# Human fecal bile acids after versus before fecal microbiota transplant for recurrent Clostridioides difficile infection

Stool was collected from patients with recurrent Clostridioides difficile infection before and after a successful fecal microbiota transplant, which restores a healthy donor's gut bacteria. Gut bacteria reshape bile acids: bile salt hydrolases strip the taurine or glycine conjugate, and 7-alpha-dehydroxylation turns primary bile acids such as cholic and chenodeoxycholic acid into secondary ones such as deoxycholic and lithocholic acid. This matters because taurocholate and other cholic acid conjugates promote germination of C. difficile spores, while secondary bile acids tend to inhibit its growth. A targeted panel of bile acids was quantified by LC-MS/MS.

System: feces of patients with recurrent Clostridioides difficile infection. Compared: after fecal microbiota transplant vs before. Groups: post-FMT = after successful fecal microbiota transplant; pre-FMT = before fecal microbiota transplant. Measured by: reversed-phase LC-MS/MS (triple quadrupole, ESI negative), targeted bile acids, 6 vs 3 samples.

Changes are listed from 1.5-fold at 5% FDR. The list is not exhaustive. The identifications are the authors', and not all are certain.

Of 14 compounds tested, 1 was higher and 2 lower in “post-FMT” than in “pre-FMT”.

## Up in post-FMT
metabolite	fold_change	same_direction_in
Glycodeoxycholic acid	2.2x	6/6

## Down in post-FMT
molecule	fold_change	same_direction_in
Taurochenodeoxycholic acid	18x	6/6
Tauroursodeoxycholic acid	1.5x	6/6

Taurochenodeoxycholic acid, a taurine-conjugated primary bile acid made by the liver, falls steeply after transplant, and tauroursodeoxycholic acid falls modestly. Glycodeoxycholic acid, a conjugate of a bacterially produced secondary bile acid, rises. The pre- and post-transplant samples were compared as groups rather than as matched pairs from the same patients.